Title: adhA (alcohol dehydrogenase) in Pseudomonas aeruginosa

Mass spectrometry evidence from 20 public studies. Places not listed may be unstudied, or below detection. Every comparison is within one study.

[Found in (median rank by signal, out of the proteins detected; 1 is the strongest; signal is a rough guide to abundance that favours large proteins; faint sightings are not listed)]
- pellicle biofilm  no. 93 of 1800 (1 study)
- cultured cells  no. 280 of 2800 (13 studies, middle half 160 to 410)
- cultured cells (Pseudomonas aeruginosa with Pseudomonas phage WCHPA-P1)  no. 640 of 3400 (1 study)
- cultured cells (Pseudomonas aeruginosa with Pseudomonas phage phiKZ)  no. 960 of 3000 (2 studies, 790 to 1100)
- intracellular in epithelial cells (Pseudomonas aeruginosa with Homo sapiens)  no. 1200 of 4200 (1 study)

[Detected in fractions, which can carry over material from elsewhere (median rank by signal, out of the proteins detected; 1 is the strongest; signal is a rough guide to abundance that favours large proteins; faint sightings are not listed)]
- cultured cells, outer membrane  no. 120 of 490 (1 study)
- cultured cells, extracellular vesicles  no. 260 of 1500 (2 studies, 190 to 330)
- cultured cells, cell surface  no. 220 of 930 (1 study)

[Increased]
- SsoPox W263I lactonase vs inactive SsoPox 5A8 [Pseudomonas aeruginosa PA14 cultures]: 2.2× (n=4)
- GcL lactonase vs inactive SsoPox 5A8 [Pseudomonas aeruginosa PA14 cultures]: 1.9× (n=4)
- SsoPox W263I plus GcL lactonases vs inactive SsoPox 5A8 [Pseudomonas aeruginosa PA14 cultures]: 2.3× (n=4)
- hydrogen peroxide (2 h) vs untreated 2 h control [Pseudomonas aeruginosa clinical isolate LESlike1 grown in cation-adjusted Mueller-Hinton broth]: 1.5× (n=4)

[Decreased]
- nutrient-replete growth vs 48 h nitrogen starvation [Pseudomonas aeruginosa UCBPP-PA14 cells in MOPS minimal medium]: 14× (n=4)